# got1, Aspartate aminotransferase in Xenopus tropicalis

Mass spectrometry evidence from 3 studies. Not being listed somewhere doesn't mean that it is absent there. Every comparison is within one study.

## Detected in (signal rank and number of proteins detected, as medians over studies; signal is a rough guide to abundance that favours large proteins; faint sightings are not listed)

- embryo — rank 120 of 1900 (1 study)
- back skin — rank 140 of 2100 (1 study)
- toe tip — rank 160 of 2300 (1 study)
- toe tip with claw — rank 160 of 2100 (1 study)

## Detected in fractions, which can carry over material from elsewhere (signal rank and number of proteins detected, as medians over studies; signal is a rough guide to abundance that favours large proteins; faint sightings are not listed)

- skin, stratum corneum — rank 170 of 1200 (1 study)